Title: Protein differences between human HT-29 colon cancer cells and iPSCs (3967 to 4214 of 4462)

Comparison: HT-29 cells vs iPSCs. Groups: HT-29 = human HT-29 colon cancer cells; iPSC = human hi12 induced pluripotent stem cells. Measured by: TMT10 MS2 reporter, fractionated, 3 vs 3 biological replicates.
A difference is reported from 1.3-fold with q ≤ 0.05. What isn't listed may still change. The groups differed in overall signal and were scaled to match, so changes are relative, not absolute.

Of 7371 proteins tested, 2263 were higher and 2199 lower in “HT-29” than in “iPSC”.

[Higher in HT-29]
XYLB, Xylulose kinase [O75191] — 1.4-fold, 3/3 agree, q=0.03
IFT25, Intraflagellar transport protein 25 homolog [Q9Y547] — 1.4-fold, 3/3 agree, q=0.0004
RAD51, DNA repair protein RAD51 homolog 1 [Q06609] — 1.4-fold, 3/3 agree, q=0.0001
ATRIP, ATR-interacting protein [Q8WXE1] — 1.4-fold, 3/3 agree, q=0.003
RETSAT, All-trans-retinol 13,14-reductase [Q6NUM9] — 1.4-fold, 3/3 agree, q=6e-05
OLA1, Obg-like ATPase 1 [Q9NTK5] — 1.4-fold, 3/3 agree, q=2e-06
STK38L, Serine/threonine-protein kinase 38-like [Q9Y2H1] — 1.4-fold, 3/3 agree, q=2e-05
KLHL11, Kelch-like protein 11 [Q9NVR0] — 1.4-fold, 3/3 agree, q=0.02
MRPL54, Large ribosomal subunit protein mL54 [Q6P161] — 1.4-fold, 3/3 agree, q=0.007
HIBCH, 3-hydroxyisobutyryl-CoA hydrolase, mitochondrial [Q6NVY1] — 1.4-fold, 3/3 agree, q=4e-06
BLOC1S5, Biogenesis of lysosome-related organelles complex 1 subunit 5 [Q8TDH9] — 1.4-fold, 3/3 agree, q=0.03
CPD, Carboxypeptidase D [O75976] — 1.4-fold, 3/3 agree, q=1e-06
PPP2R5D, Serine/threonine-protein phosphatase 2A 56 kDa regulatory subunit delta isoform [Q14738] — 1.4-fold, 3/3 agree, q=9e-05
SEZ6L2, Seizure 6-like protein 2 [A0A087WYL5] — 1.4-fold, 3/3 agree, q=0.02
PIP4K2C, Phosphatidylinositol 5-phosphate 4-kinase type-2 gamma [Q8TBX8] — 1.4-fold, 3/3 agree, q=2e-05
PARK7, Parkinson disease protein 7 [Q99497] — 1.4-fold, 3/3 agree, q=9e-06
SGPL1, Sphingosine-1-phosphate lyase 1 [O95470] — 1.4-fold, 3/3 agree, q=2e-06
COG8, Conserved oligomeric Golgi complex subunit 8 [Q96MW5] — 1.4-fold, 3/3 agree, q=1e-05
BORCS5, BLOC-1-related complex subunit 5 [Q969J3] — 1.4-fold, 3/3 agree, q=0.003
PDPK1/PDPK2P, 3-phosphoinositide-dependent protein kinase 1 [O15530] — 1.4-fold, 3/3 agree, q=0.002
ZMYND11, Zinc finger MYND domain-containing protein 11 [Q15326] — 1.4-fold, 3/3 agree, q=0.0002
AKAP9, A-kinase anchor protein 9 [Q99996] — 1.4-fold, 3/3 agree, q=3e-06
TNKS1BP1, 182 kDa tankyrase-1-binding protein [Q9C0C2] — 1.4-fold, 3/3 agree, q=6e-07
IBA57, Iron-sulfur cluster assembly factor IBA57, mitochondrial [Q5T440] — 1.4-fold, 3/3 agree, q=0.0003
CNTNAP1, Contactin-associated protein 1 [P78357] — 1.4-fold, 3/3 agree, q=0.02
RNF10, E3 ubiquitin-protein ligase RNF10 [Q8N5U6] — 1.4-fold, 3/3 agree, q=0.0002
SCAMP4, Secretory carrier-associated membrane protein 4 [Q969E2] — 1.4-fold, 3/3 agree, q=0.002
USP24, Ubiquitin carboxyl-terminal hydrolase 24 [Q9UPU5] — 1.4-fold, 3/3 agree, q=3e-06
LGALS1, Galectin-1 [P09382] — 1.4-fold, 3/3 agree, q=0.006
RAB3D, Ras-related protein Rab-3D [O95716] — 1.4-fold, 3/3 agree, q=0.0002
TOMM70, Mitochondrial import receptor subunit TOM70 [O94826] — 1.4-fold, 3/3 agree, q=6e-07
OGDH, 2-oxoglutarate dehydrogenase complex component E1 [Q02218] — 1.4-fold, 3/3 agree, q=5e-06
HDAC3, Histone deacetylase 3 [O15379] — 1.4-fold, 3/3 agree, q=0.04
KCTD5, BTB/POZ domain-containing protein KCTD5 [Q9NXV2] — 1.4-fold, 3/3 agree, q=0.0002
BAZ2B, Bromodomain adjacent to zinc finger domain protein 2B [Q9UIF8] — 1.4-fold, 3/3 agree, q=0.002
MAP2K3, Dual specificity mitogen-activated protein kinase kinase 3 [P46734] — 1.4-fold, 3/3 agree, q=1e-05
BUD31, Protein BUD31 homolog [P41223] — 1.4-fold, 3/3 agree, q=3e-06
AP5B1, AP-5 complex subunit beta-1 [Q2VPB7] — 1.4-fold, 3/3 agree, q=0.02
ZNF428, Zinc finger protein 428 [Q96B54] — 1.4-fold, 3/3 agree, q=0.005
BECN1, Beclin-1 [Q14457] — 1.4-fold, 3/3 agree, q=8e-05
CAMKMT, Calmodulin-lysine N-methyltransferase [Q7Z624] — 1.4-fold, 3/3 agree, q=0.001
INIP, SOSS complex subunit C [Q9NRY2] — 1.4-fold, 3/3 agree, q=0.01
MED12, Mediator of RNA polymerase II transcription subunit 12 [Q93074] — 1.4-fold, 3/3 agree, q=2e-05
CTSL, Procathepsin L [P07711] — 1.4-fold, 3/3 agree, q=0.01
TBC1D24, TBC1 domain family member 24 [Q9ULP9] — 1.4-fold, 3/3 agree, q=0.003
NOLC1, Nucleolar and coiled-body phosphoprotein 1 [Q14978] — 1.4-fold, 3/3 agree, q=5e-05
ERAP1, Endoplasmic reticulum aminopeptidase 1 [Q9NZ08] — 1.4-fold, 3/3 agree, q=0.0002
GBA1, Lysosomal acid glucosylceramidase [P04062] — 1.4-fold, 3/3 agree, q=5e-05
BORA, Protein aurora borealis [Q6PGQ7] — 1.4-fold, 3/3 agree, q=0.02
SLC37A4, Glucose-6-phosphate exchanger SLC37A4 [O43826] — 1.4-fold, 3/3 agree, q=0.0008
CTNND1, Catenin delta-1 [O60716] — 1.4-fold, 3/3 agree, q=6e-07
SRCAP, Helicase SRCAP [Q6ZRS2] — 1.4-fold, 3/3 agree, q=0.0009
HDLBP, Vigilin [Q00341] — 1.4-fold, 3/3 agree, q=2e-06
VPS35, Vacuolar protein sorting-associated protein 35 [Q96QK1] — 1.4-fold, 3/3 agree, q=1e-05
PTGES3, Prostaglandin E synthase 3 [Q15185] — 1.4-fold, 3/3 agree, q=6e-06
CCDC97, Coiled-coil domain-containing protein 97 [Q96F63] — 1.4-fold, 3/3 agree, q=0.01
SIL1, Nucleotide exchange factor SIL1 [Q9H173] — 1.4-fold, 3/3 agree, q=5e-05
UAP1L1, UDP-N-acetylhexosamine pyrophosphorylase-like protein 1 [Q3KQV9] — 1.4-fold, 3/3 agree, q=0.0005
SEC23B, Protein transport protein Sec23B [Q15437] — 1.4-fold, 3/3 agree, q=2e-06
UFD1, Ubiquitin recognition factor in ER-associated degradation protein 1 [Q92890] — 1.4-fold, 3/3 agree, q=3e-05
PFKFB3, 6-phosphofructo-2-kinase/fructose-2,6-bisphosphatase 3 [Q16875] — 1.4-fold, 3/3 agree, q=0.0001
AP3M1, AP-3 complex subunit mu-1 [Q9Y2T2] — 1.4-fold, 3/3 agree, q=0.0004
RAMAC/RAMACL, RNA guanine-N7 methyltransferase activating subunit [Q9BTL3] — 1.4-fold, 3/3 agree, q=0.003
FADD, FAS-associated death domain protein [Q13158] — 1.4-fold, 3/3 agree, q=0.0004
TRIP13, Pachytene checkpoint protein 2 homolog [Q15645] — 1.4-fold, 3/3 agree, q=0.0001
EBAG9, Receptor-binding cancer antigen expressed on SiSo cells [O00559] — 1.4-fold, 3/3 agree, q=0.02
PPME1, Protein phosphatase methylesterase 1 [Q9Y570] — 1.4-fold, 3/3 agree, q=3e-06
ABHD6, Monoacylglycerol lipase ABHD6 [Q9BV23] — 1.4-fold, 3/3 agree, q=0.003
HADHA, Trifunctional enzyme subunit alpha, mitochondrial [P40939] — 1.4-fold, 3/3 agree, q=8e-07
COPB2, Coatomer subunit beta' [P35606] — 1.4-fold, 3/3 agree, q=9e-07
COMMD7, COMM domain-containing protein 7 [Q86VX2] — 1.4-fold, 3/3 agree, q=0.0002
ATN1, Atrophin-1 [P54259] — 1.4-fold, 3/3 agree, q=7e-05
METTL15, 12S rRNA N(4)-cytidine methyltransferase METTL15 [A6NJ78] — 1.4-fold, 3/3 agree, q=0.01
SKIL, Ski-like protein [P12757] — 1.4-fold, 3/3 agree, q=0.0003
COA6, Cytochrome c oxidase assembly factor 6 homolog [Q5JTJ3] — 1.4-fold, 3/3 agree, q=0.0002
COL1A2, Collagen alpha-2(I) chain [P08123] — 1.4-fold, 3/3 agree, q=0.0002
NUDT3, Diphosphoinositol polyphosphate phosphohydrolase 1 [O95989] — 1.4-fold, 3/3 agree, q=0.0002
MCAT, Malonyl-CoA-acyl carrier protein transacylase, mitochondrial [Q8IVS2] — 1.4-fold, 3/3 agree, q=0.006
TUBG1/TUBG2, Tubulin gamma-1 chain [P23258] — 1.4-fold, 3/3 agree, q=6e-05
MYO19, Unconventional myosin-XIX [Q96H55] — 1.4-fold, 3/3 agree, q=0.0006
CD2AP, CD2-associated protein [Q9Y5K6] — 1.4-fold, 3/3 agree, q=7e-06
BORCS6, BLOC-1-related complex subunit 6 [Q96GS4] — 1.4-fold, 3/3 agree, q=0.009
BCAT2, Branched-chain-amino-acid aminotransferase, mitochondrial [O15382] — 1.4-fold, 3/3 agree, q=0.0005
IAH1, Isoamyl acetate-hydrolyzing esterase 1 homolog [Q2TAA2] — 1.4-fold, 3/3 agree, q=3e-05
UNC45A, Protein unc-45 homolog A [Q9H3U1] — 1.4-fold, 3/3 agree, q=9e-07
NECTIN1, Nectin-1 [Q15223] — 1.4-fold, 3/3 agree, q=0.004
PTGES2, Prostaglandin E synthase 2 [Q9H7Z7] — 1.4-fold, 3/3 agree, q=3e-06
NAB1, NGFI-A-binding protein 1 [Q13506] — 1.4-fold, 3/3 agree, q=0.01
SYNJ2, Synaptojanin-2 [O15056] — 1.4-fold, 3/3 agree, q=2e-05
HMGN4, High mobility group nucleosome-binding domain-containing protein 4 [O00479] — 1.4-fold, 3/3 agree, q=1e-05
UBL4A, Ubiquitin-like protein 4A [P11441] — 1.4-fold, 3/3 agree, q=0.0002
COTL1, Coactosin-like protein [Q14019] — 1.4-fold, 3/3 agree, q=1e-05
TAF10, Transcription initiation factor TFIID subunit 10 [Q12962] — 1.4-fold, 3/3 agree, q=0.004
CAB39, Calcium-binding protein 39 [Q9Y376] — 1.4-fold, 3/3 agree, q=1e-05
CHCHD3, MICOS complex subunit MIC19 [Q9NX63] — 1.4-fold, 3/3 agree, q=2e-06
NSUN2, RNA cytosine C(5)-methyltransferase NSUN2 [Q08J23] — 1.4-fold, 3/3 agree, q=1e-06
MYL6, Myosin light polypeptide 6 [P60660] — 1.4-fold, 3/3 agree, q=1e-05
DECR1, 2,4-dienoyl-CoA reductase [(3E)-enoyl-CoA-producing], mitochondrial [Q16698] — 1.4-fold, 3/3 agree, q=0.0003
DNAJB1, DnaJ homolog subfamily B member 1 [P25685] — 1.4-fold, 3/3 agree, q=1e-06
HNRNPH2, Heterogeneous nuclear ribonucleoprotein H2 [P55795] — 1.4-fold, 3/3 agree, q=2e-06
ZDHHC13, Palmitoyltransferase ZDHHC13 [Q8IUH4] — 1.4-fold, 3/3 agree, q=0.007
PDCD7, Programmed cell death protein 7 [Q8N8D1] — 1.4-fold, 3/3 agree, q=3e-05
ITGAV, Integrin alpha-V [P06756] — 1.4-fold, 3/3 agree, q=2e-06
TUFM, Elongation factor Tu, mitochondrial [P49411] — 1.4-fold, 3/3 agree, q=1e-06
TGFBRAP1, Transforming growth factor-beta receptor-associated protein 1 [Q8WUH2] — 1.4-fold, 3/3 agree, q=0.001
GNPNAT1, Glucosamine 6-phosphate N-acetyltransferase [Q96EK6] — 1.4-fold, 3/3 agree, q=0.007
TAF9B, Transcription initiation factor TFIID subunit 9B [Q9HBM6] — 1.4-fold, 3/3 agree, q=0.0007
YIPF6, Protein YIPF6 [Q96EC8] — 1.4-fold, 3/3 agree, q=0.01
PRPF4, U4/U6 small nuclear ribonucleoprotein Prp4 [O43172] — 1.4-fold, 3/3 agree, q=1e-06
CENPK, Centromere protein K [Q9BS16] — 1.4-fold, 3/3 agree, q=0.003
SLC44A1, Choline transporter-like protein 1 [Q8WWI5] — 1.4-fold, 3/3 agree, q=0.0001
CTDSPL2, CTD small phosphatase-like protein 2 [Q05D32] — 1.4-fold, 3/3 agree, q=0.0005
NFATC2IP, NFATC2-interacting protein [Q8NCF5] — 1.4-fold, 3/3 agree, q=0.01
ZFAND5, AN1-type zinc finger protein 5 [O76080] — 1.4-fold, 3/3 agree, q=0.01
TBC1D4, TBC1 domain family member 4 [O60343] — 1.4-fold, 3/3 agree, q=1e-05
BAG6, Large proline-rich protein BAG6 [P46379] — 1.4-fold, 3/3 agree, q=2e-05
PEAK1, Inactive tyrosine-protein kinase PEAK1 [Q9H792] — 1.4-fold, 3/3 agree, q=0.0006
SPTLC2, Serine palmitoyltransferase 2 [O15270] — 1.4-fold, 3/3 agree, q=2e-05
COPS7B, COP9 signalosome complex subunit 7b [Q9H9Q2] — 1.4-fold, 3/3 agree, q=7e-05
POP7, Ribonuclease P protein subunit p20 [O75817] — 1.4-fold, 3/3 agree, q=0.02
KPNA3, Importin subunit alpha-4 [O00505] — 1.4-fold, 3/3 agree, q=3e-05
DPP3, Dipeptidyl peptidase 3 [Q9NY33] — 1.4-fold, 3/3 agree, q=5e-06
ZDHHC6, Palmitoyltransferase ZDHHC6 [Q9H6R6] — 1.4-fold, 3/3 agree, q=0.04
SUZ12, Polycomb protein SUZ12 [Q15022] — 1.4-fold, 3/3 agree, q=3e-06

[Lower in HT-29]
PCDHB8/PCDHB16/PCDHB7/…, Protocadherin beta-8 [Q9UN66] — 1.4-fold, 3/3 agree, q=0.007
SLC30A7, Zinc transporter 7 [Q8NEW0] — 1.4-fold, 3/3 agree, q=0.02
VPS8, Vacuolar protein sorting-associated protein 8 homolog [Q8N3P4] — 1.4-fold, 3/3 agree, q=0.04
OPLAH, 5-oxoprolinase [O14841] — 1.4-fold, 3/3 agree, q=1e-05
NUS1, Dehydrodolichyl diphosphate synthase complex subunit NUS1 [Q96E22] — 1.4-fold, 3/3 agree, q=0.0002
GNPTAB, N-acetylglucosamine-1-phosphotransferase subunits alpha/beta [Q3T906] — 1.4-fold, 3/3 agree, q=0.005
YES1, Tyrosine-protein kinase Yes [P07947] — 1.4-fold, 3/3 agree, q=0.001
TDRKH, Tudor and KH domain-containing protein [Q9Y2W6] — 1.4-fold, 3/3 agree, q=0.0001
PYCARD, Apoptosis-associated speck-like protein containing a CARD [Q9ULZ3] — 1.4-fold, 3/3 agree, q=0.001
CHMP2B, Charged multivesicular body protein 2b [Q9UQN3] — 1.4-fold, 3/3 agree, q=0.0003
CSNK2A2, Casein kinase II subunit alpha' [P19784] — 1.4-fold, 3/3 agree, q=1e-05
RNF181, E3 ubiquitin-protein ligase RNF181 [Q9P0P0] — 1.4-fold, 3/3 agree, q=0.02
AKAP17A, A-kinase anchor protein 17A [Q02040] — 1.4-fold, 3/3 agree, q=9e-06
UBR4, E3 ubiquitin-protein ligase UBR4 [Q5T4S7] — 1.4-fold, 3/3 agree, q=1e-05
SRSF9, Serine/arginine-rich splicing factor 9 [Q13242] — 1.4-fold, 3/3 agree, q=1e-06
PLEKHF2, Pleckstrin homology domain-containing family F member 2 [Q9H8W4] — 1.4-fold, 3/3 agree, q=0.02
F8A1, 40-kDa huntingtin-associated protein [P23610] — 1.4-fold, 3/3 agree, q=0.009
SLC25A13, Electrogenic aspartate/glutamate antiporter SLC25A13, mitochondrial [Q9UJS0] — 1.4-fold, 3/3 agree, q=1e-05
USP4, Ubiquitin carboxyl-terminal hydrolase 4 [Q13107] — 1.4-fold, 3/3 agree, q=0.0004
CCNA2, Cyclin-A2 [P20248] — 1.4-fold, 3/3 agree, q=3e-05
CMC4, Cx9C motif-containing protein 4 [P56277] — 1.4-fold, 3/3 agree, q=0.03
SKA2, Spindle and kinetochore-associated protein 2 [Q8WVK7] — 1.4-fold, 3/3 agree, q=0.0002
PPP2R2D, Serine/threonine-protein phosphatase 2A 55 kDa regulatory subunit B delta isoform [Q66LE6] — 1.4-fold, 3/3 agree, q=0.002
HACD3, Very-long-chain (3R)-3-hydroxyacyl-CoA dehydratase 3 [Q9P035] — 1.4-fold, 3/3 agree, q=0.001
PSMB2, Proteasome subunit beta type-2 [P49721] — 1.4-fold, 3/3 agree, q=4e-05
TMEM67, Meckelin [Q5HYA8] — 1.4-fold, 3/3 agree, q=0.004
ERCC3, General transcription and DNA repair factor IIH helicase/translocase subunit XPB [P19447] — 1.4-fold, 3/3 agree, q=0.001
ZC3H10, Zinc finger CCCH domain-containing protein 10 [Q96K80] — 1.4-fold, 3/3 agree, q=0.003
ANAPC5, Anaphase-promoting complex subunit 5 [Q9UJX4] — 1.4-fold, 3/3 agree, q=0.001
IDI1, Isopentenyl-diphosphate Delta-isomerase 1 [Q13907] — 1.4-fold, 3/3 agree, q=7e-06
NCS1, Neuronal calcium sensor 1 [P62166] — 1.4-fold, 3/3 agree, q=0.02
ING2, Inhibitor of growth protein 2 [Q9H160] — 1.4-fold, 3/3 agree, q=0.002
TSR2, Pre-rRNA-processing protein TSR2 homolog [Q969E8] — 1.4-fold, 3/3 agree, q=0.002
CEP78, Centrosomal protein of 78 kDa [Q5JTW2] — 1.4-fold, 3/3 agree, q=0.0006
HNRNPD, Heterogeneous nuclear ribonucleoprotein D0 [Q14103] — 1.4-fold, 3/3 agree, q=6e-06
KEAP1, Kelch-like ECH-associated protein 1 [Q14145] — 1.4-fold, 3/3 agree, q=0.001
GEMIN5, Gem-associated protein 5 [Q8TEQ6] — 1.4-fold, 3/3 agree, q=1e-05
LSM4, U6 snRNA-associated Sm-like protein LSm4 [Q9Y4Z0] — 1.4-fold, 3/3 agree, q=3e-05
RMI2, RecQ-mediated genome instability protein 2 [Q96E14] — 1.4-fold, 3/3 agree, q=0.003
PPIL1, Peptidyl-prolyl cis-trans isomerase-like 1 [Q9Y3C6] — 1.4-fold, 3/3 agree, q=0.0002
NSD3, Histone-lysine N-methyltransferase NSD3 [Q9BZ95] — 1.4-fold, 3/3 agree, q=0.0009
GSKIP, GSK3B-interacting protein [Q9P0R6] — 1.4-fold, 3/3 agree, q=0.02
TRMT10A, tRNA methyltransferase 10 homolog A [Q8TBZ6] — 1.4-fold, 3/3 agree, q=0.002
MRPS7, Small ribosomal subunit protein uS7m [Q9Y2R9] — 1.4-fold, 3/3 agree, q=0.001
LGMN, Legumain [Q99538] — 1.4-fold, 3/3 agree, q=0.001
IMP4, U3 small nucleolar ribonucleoprotein protein IMP4 [Q96G21] — 1.4-fold, 3/3 agree, q=0.0002
AXL, Tyrosine-protein kinase receptor UFO [P30530] — 1.4-fold, 3/3 agree, q=0.005
BET1, BET1 homolog [O15155] — 1.4-fold, 3/3 agree, q=0.02
PDLIM1, PDZ and LIM domain protein 1 [O00151] — 1.4-fold, 3/3 agree, q=2e-05
EIF4ENIF1, Eukaryotic translation initiation factor 4E transporter [Q9NRA8] — 1.4-fold, 3/3 agree, q=1e-05
CAMKK1, Calcium/calmodulin-dependent protein kinase kinase 1 [Q8N5S9] — 1.4-fold, 3/3 agree, q=0.0007
TRAPPC11, Trafficking protein particle complex subunit 11 [Q7Z392] — 1.4-fold, 3/3 agree, q=0.001
LDLRAP1, Low density lipoprotein receptor adapter protein 1 [Q5SW96] — 1.4-fold, 3/3 agree, q=0.003
UBA3, NEDD8-activating enzyme E1 catalytic subunit [Q8TBC4] — 1.4-fold, 3/3 agree, q=9e-06
SMAD5/SMAD1, Mothers against decapentaplegic homolog 5 [Q99717] — 1.4-fold, 3/3 agree, q=0.0002
NDUFB6, NADH dehydrogenase [ubiquinone] 1 beta subcomplex subunit 6 [O95139] — 1.4-fold, 3/3 agree, q=5e-05
N4BP1, NEDD4-binding protein 1 [O75113] — 1.4-fold, 3/3 agree, q=1e-05
RTN1, Reticulon-1 [Q16799] — 1.4-fold, 3/3 agree, q=0.002
NDUFA11, NADH dehydrogenase [ubiquinone] 1 alpha subcomplex subunit 11 [Q86Y39] — 1.4-fold, 3/3 agree, q=0.05
MAD2L1, Mitotic spindle assembly checkpoint protein MAD2A [Q13257] — 1.4-fold, 3/3 agree, q=2e-05
WDR91, WD repeat-containing protein 91 [A4D1P6] — 1.4-fold, 3/3 agree, q=0.0003
AMPD2, AMP deaminase 2 [Q01433] — 1.4-fold, 3/3 agree, q=4e-05
NDUFS2, NADH dehydrogenase [ubiquinone] iron-sulfur protein 2, mitochondrial [O75306] — 1.4-fold, 3/3 agree, q=0.001
BLTP3A, Bridge-like lipid transfer protein family member 3A [Q6BDS2] — 1.4-fold, 3/3 agree, q=0.0002
KLHL26, Kelch-like protein 26 [Q53HC5] — 1.4-fold, 3/3 agree, q=0.02
LTN1, E3 ubiquitin-protein ligase listerin [O94822] — 1.4-fold, 3/3 agree, q=3e-05
CREBBP, CREB-binding protein [Q92793] — 1.4-fold, 3/3 agree, q=9e-06
ZNHIT6, Box C/D snoRNA protein 1 [Q9NWK9] — 1.3-fold, 3/3 agree, q=0.0003
TBCE, Tubulin-specific chaperone E [Q15813] — 1.3-fold, 3/3 agree, q=4e-06
KIF2C, Kinesin-like protein KIF2C [Q99661] — 1.3-fold, 3/3 agree, q=5e-06
PMF1, Polyamine-modulated factor 1 [Q6P1K2] — 1.3-fold, 3/3 agree, q=0.01
CDCA8, Borealin [Q53HL2] — 1.3-fold, 3/3 agree, q=0.0003
XRCC6, X-ray repair cross-complementing protein 6 [P12956] — 1.3-fold, 3/3 agree, q=3e-06
NAA35, N-alpha-acetyltransferase 35, NatC auxiliary subunit [Q5VZE5] — 1.3-fold, 3/3 agree, q=2e-05
EEF1AKMT2, EEF1A lysine methyltransferase 2 [Q5JPI9] — 1.3-fold, 3/3 agree, q=0.01
RIMOC1, RAB7A-interacting MON1-CCZ1 complex subunit 1 [A6NDU8] — 1.3-fold, 3/3 agree, q=0.0001
MAPK9, Mitogen-activated protein kinase 9 [P45984] — 1.3-fold, 3/3 agree, q=0.002
RTCB, RNA-splicing ligase RtcB homolog [Q9Y3I0] — 1.3-fold, 3/3 agree, q=1e-06
CRTC3, CREB-regulated transcription coactivator 3 [Q6UUV7] — 1.3-fold, 3/3 agree, q=0.03
GUF1, Translation factor GUF1, mitochondrial [Q8N442] — 1.3-fold, 3/3 agree, q=0.0003
CPSF3, Cleavage and polyadenylation specificity factor subunit 3 [Q9UKF6] — 1.3-fold, 3/3 agree, q=3e-06
AKAP10, A-kinase anchor protein 10, mitochondrial [O43572] — 1.3-fold, 3/3 agree, q=0.009
ZNF581, Zinc finger protein 581 [Q9P0T4] — 1.3-fold, 3/3 agree, q=0.0009
RCN2, Reticulocalbin-2 [Q14257] — 1.3-fold, 3/3 agree, q=1e-05
IQGAP2, Ras GTPase-activating-like protein IQGAP2 [Q13576] — 1.3-fold, 3/3 agree, q=6e-05
DDX6, Probable ATP-dependent RNA helicase DDX6 [P26196] — 1.3-fold, 3/3 agree, q=1e-05
APPL1, DCC-interacting protein 13-alpha [Q9UKG1] — 1.3-fold, 3/3 agree, q=0.0003
CRK, Adapter molecule crk [P46108] — 1.3-fold, 3/3 agree, q=4e-05
DGLUCY, D-glutamate cyclase, mitochondrial [Q7Z3D6] — 1.3-fold, 3/3 agree, q=0.002
GOLGA7, Golgin subfamily A member 7 [Q7Z5G4] — 1.3-fold, 3/3 agree, q=5e-05
PRDX4, Peroxiredoxin-4 [Q13162] — 1.3-fold, 3/3 agree, q=0.0001
CEP41, Centrosomal protein of 41 kDa [Q9BYV8] — 1.3-fold, 3/3 agree, q=0.001
UHRF2, E3 ubiquitin-protein ligase UHRF2 [Q96PU4] — 1.3-fold, 3/3 agree, q=0.0001
IGF2R, Cation-independent mannose-6-phosphate receptor [P11717] — 1.3-fold, 3/3 agree, q=1e-06
PPWD1, Peptidylprolyl isomerase domain and WD repeat-containing protein 1 [Q96BP3] — 1.3-fold, 3/3 agree, q=1e-05
PRPF40A, Pre-mRNA-processing factor 40 homolog A [O75400] — 1.3-fold, 3/3 agree, q=2e-06
DHX34, Probable ATP-dependent RNA helicase DHX34 [Q14147] — 1.3-fold, 3/3 agree, q=0.0007
BCL7C, B-cell CLL/lymphoma 7 protein family member C [Q8WUZ0] — 1.3-fold, 3/3 agree, q=0.03
HNRNPC, Heterogeneous nuclear ribonucleoprotein C [B4DY08] — 1.3-fold, 3/3 agree, q=3e-06
DDX19A, ATP-dependent RNA helicase DDX19A [Q9NUU7] — 1.3-fold, 3/3 agree, q=0.0001
RAD54B, DNA repair and recombination protein RAD54B [Q9Y620] — 1.3-fold, 3/3 agree, q=0.0002
ERCC2, General transcription and DNA repair factor IIH helicase subunit XPD [P18074] — 1.3-fold, 3/3 agree, q=0.0003
PCYOX1, Prenylcysteine oxidase 1 [Q9UHG3] — 1.3-fold, 3/3 agree, q=0.01
PRKRA, Interferon-inducible double-stranded RNA-dependent protein kinase activator A [O75569] — 1.3-fold, 3/3 agree, q=3e-05
MTREX, Exosome RNA helicase MTR4 [P42285] — 1.3-fold, 3/3 agree, q=3e-06
EIF4E, Eukaryotic translation initiation factor 4E [P06730] — 1.3-fold, 3/3 agree, q=0.0004
NAA16, N-alpha-acetyltransferase 16, NatA auxiliary subunit [Q6N069] — 1.3-fold, 3/3 agree, q=0.0005
DHPS, Deoxyhypusine synthase [P49366] — 1.3-fold, 3/3 agree, q=0.0003
MAX, Protein max [P61244] — 1.3-fold, 3/3 agree, q=0.001
DGUOK, Deoxyguanosine kinase, mitochondrial [Q16854] — 1.3-fold, 3/3 agree, q=0.005
KRI1, Protein KRI1 homolog [Q8N9T8] — 1.3-fold, 3/3 agree, q=4e-05
USP1, Ubiquitin carboxyl-terminal hydrolase 1 [O94782] — 1.3-fold, 3/3 agree, q=8e-05
ATP5F1D, ATP synthase F(1) complex subunit delta, mitochondrial [P30049] — 1.3-fold, 3/3 agree, q=0.0002
NFXL1, NF-X1-type zinc finger protein NFXL1 [Q6ZNB6] — 1.3-fold, 3/3 agree, q=5e-06
SVBP, Small vasohibin-binding protein [Q8N300] — 1.3-fold, 3/3 agree, q=7e-05
ORC5, Origin recognition complex subunit 5 [O43913] — 1.3-fold, 3/3 agree, q=0.0008
IRS2, Insulin receptor substrate 2 [Q9Y4H2] — 1.3-fold, 3/3 agree, q=0.02
RINT1, RAD50-interacting protein 1 [Q6NUQ1] — 1.3-fold, 3/3 agree, q=0.002
CDPF1, Cysteine-rich DPF motif domain-containing protein 1 [Q6NVV7] — 1.3-fold, 3/3 agree, q=0.02
ORC2, Origin recognition complex subunit 2 [Q13416] — 1.3-fold, 3/3 agree, q=4e-06
DHX9, ATP-dependent RNA helicase A [Q08211] — 1.3-fold, 3/3 agree, q=3e-06
TNPO1, Transportin-1 [Q92973] — 1.3-fold, 3/3 agree, q=1e-05
UBE2Q1, Ubiquitin-conjugating enzyme E2 Q1 [Q7Z7E8] — 1.3-fold, 3/3 agree, q=0.002
PPP1CC, Serine/threonine-protein phosphatase PP1-gamma catalytic subunit [P36873] — 1.3-fold, 3/3 agree, q=0.01